Uncharacterized protein (PA2201) in Pseudomonas aeruginosa

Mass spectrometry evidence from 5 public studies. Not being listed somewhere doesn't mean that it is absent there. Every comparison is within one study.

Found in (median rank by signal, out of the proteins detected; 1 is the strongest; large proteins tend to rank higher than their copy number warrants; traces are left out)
  cultured cells (Pseudomonas aeruginosa with Pseudomonas phage WCHPA-P1); no. 1600 of 3400 (1 study)
  cultured cells; no. 2200 of 3900 (3 studies, 2200 to 2400)

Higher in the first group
  10 µM D3 vs DMSO, in Pseudomonas aeruginosa PAO1 cells: 1.6× (n=4)

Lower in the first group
  oxaborole-resistant mutant 11 vs wild type, in Pseudomonas aeruginosa cultured in LB medium to early stationary phase: quantified only in Wild type (n=4)